== Pseudomonas aeruginosa rplL (Large ribosomal subunit protein bL12) [Q9HWC8] ==

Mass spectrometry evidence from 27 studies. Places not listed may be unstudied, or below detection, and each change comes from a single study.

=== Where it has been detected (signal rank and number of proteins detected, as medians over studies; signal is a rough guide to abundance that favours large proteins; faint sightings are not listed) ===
intracellular in epithelial cells (Pseudomonas aeruginosa with Homo sapiens); #10 of 4200 (1 study)
cultured cells (Pseudomonas aeruginosa with Pseudomonas phage phiKZ); #86 of 3000 (2 studies, 6 to 160)
cultured cells; #140 of 2400 (21 studies, middle half 35 to 390)
cultured cells (Pseudomonas aeruginosa with Pseudomonas phage WCHPA-P1); #260 of 3400 (1 study)

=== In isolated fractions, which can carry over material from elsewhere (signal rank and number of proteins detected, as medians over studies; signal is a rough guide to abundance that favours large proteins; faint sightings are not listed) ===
cultured cells, soluble fraction; #3 of 2200 (1 study)
cultured cells, membranes; #19 of 3600 (1 study)
cultured cells, extracellular vesicles; #71 of 1800 (1 study)

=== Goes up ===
oxaborole-resistant mutant 5 vs wild type, in Pseudomonas aeruginosa cultured in LB medium to early stationary phase: 2-fold (n=4)
oxaborole-resistant mutant 7 vs wild type, in Pseudomonas aeruginosa cultured in LB medium to early stationary phase: 2.3-fold (n=4)
oxaborole-resistant mutant 10 vs wild type, in Pseudomonas aeruginosa cultured in LB medium to early stationary phase: 2.2-fold (n=4)
oxaborole-resistant mutant 11 vs wild type, in Pseudomonas aeruginosa cultured in LB medium to early stationary phase: 1.9-fold (n=4)
nutrient-replete growth vs 48 h nitrogen starvation, in Pseudomonas aeruginosa UCBPP-PA14 cells in MOPS minimal medium: 2.7-fold (n=4)
10 µM D3 vs DMSO, in Pseudomonas aeruginosa PAO1 cells: 3.6-fold (n=4)

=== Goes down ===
3 h vs 1 h of growth, in Pseudomonas aeruginosa PA14 liquid cultures: 1.6-fold (n=4)
6 h vs 1 h of growth, in Pseudomonas aeruginosa PA14 liquid cultures: 3.5-fold (n=4)
10 h vs 1 h of growth, in Pseudomonas aeruginosa PA14 liquid cultures: 3.5-fold (n=4)

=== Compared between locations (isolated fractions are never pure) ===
polyphosphate granule-enriched pellet vs whole cell lysate, in Pseudomonas aeruginosa UCBPP-PA14 cells grown in minimal medium: 18-fold lower (n=2)